## CYP716A2 – Cytochrome P450 716A2, Arabidopsis thaliana [A0A140JWM8]

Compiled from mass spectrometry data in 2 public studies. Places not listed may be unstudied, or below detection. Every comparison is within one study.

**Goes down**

roots of 11-day-old Arabidopsis thaliana seedlings; 10 mM KNO3 vs 1 mM KNO3, in nlp7 mutant: 4.2× (n=4)
roots of 11-day-old Arabidopsis thaliana seedlings; 10 mM KNO3 vs 1 mM KNO3, in anac mutant: 3.3× (n=3)
Arabidopsis thaliana Col-0 plants; nitrogen starvation vs control with nitrogen: 2.3× (n=4)